Oryza sativa Os05g0110100 – Os05g0110100 protein [Q65XW5]

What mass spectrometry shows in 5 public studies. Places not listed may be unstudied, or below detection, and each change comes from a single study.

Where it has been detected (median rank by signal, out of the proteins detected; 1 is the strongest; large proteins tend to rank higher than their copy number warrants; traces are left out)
  seedling	no. 1900 of 4200 (1 study)
  leaf	no. 3200 of 7500 (3 studies, 340 to 5700)

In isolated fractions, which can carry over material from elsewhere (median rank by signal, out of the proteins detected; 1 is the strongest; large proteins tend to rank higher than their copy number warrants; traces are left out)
  shoot, extracellular vesicles	no. 1000 of 3900 (1 study)